== ACR, Acrosin, Homo sapiens ==

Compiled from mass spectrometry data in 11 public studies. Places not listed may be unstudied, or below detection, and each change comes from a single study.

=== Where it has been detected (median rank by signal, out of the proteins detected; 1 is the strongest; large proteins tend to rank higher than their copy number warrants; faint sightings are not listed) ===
  sperm  rank 31 of 2600 (9 studies, middle half 21 to 52)
  semen  rank 170 of 1300 (2 studies, 160 to 190)
  seminal plasma  rank 160 of 780 (1 study)
  testis  rank 2000 of 5700 (1 study)